Title: Solute carrier family 25 member 48 (Slc25a48), Mus musculus [Q8BW66]

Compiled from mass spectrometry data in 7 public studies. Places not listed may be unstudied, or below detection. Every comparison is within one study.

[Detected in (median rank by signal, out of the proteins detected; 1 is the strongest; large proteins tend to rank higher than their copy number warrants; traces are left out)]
  lens fiber cells | #1500 of 2300 (1 study)
  late 1-cell embryo | #2600 of 5200 (2 studies, 2000 to 3200)
  MII oocytes | #2800 of 5200 (2 studies, 2500 to 3100)
  late 2-cell embryo | #2900 of 5200 (2 studies, 2700 to 3100)

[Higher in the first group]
  postnatal day 5 vs day 2, in oocytes isolated from mouse ovaries: 4.2-fold (n=6)
  postnatal day 15 vs day 10, in oocytes isolated from mouse ovaries: 2.1-fold (n=6)

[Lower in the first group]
  germline Ucp1 knockout vs wild type, in brown adipose tissue of adult mice: 1.5-fold (n=8)
  Foxn1 overexpression vs GFP control, both in normoxia, in cultured mouse keratinocytes co-cultured with dermal fibroblasts: 1.5-fold
  Foxn1 overexpression vs GFP control, both in hypoxia, in cultured mouse keratinocytes co-cultured with dermal fibroblasts: 1.6-fold
  liver-specific Uox knockout vs control, in kidney of mice with hepatocyte-specific Uox deletion and control mice: 4.2-fold (n=6)